Gallus gallus CRYZL1 Crystallin zeta like 1

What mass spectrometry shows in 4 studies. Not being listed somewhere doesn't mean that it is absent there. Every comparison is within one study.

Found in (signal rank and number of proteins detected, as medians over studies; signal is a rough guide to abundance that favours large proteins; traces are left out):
brain — no. 2200 of 6300 (1 study)
midbrain — no. 2200 of 5800 (1 study)
bursa of Fabricius (Gallus gallus with Reticuloendotheliosis virus) — no. 3000 of 5600 (1 study)
DT40 cells — no. 4300 of 6100 (1 study)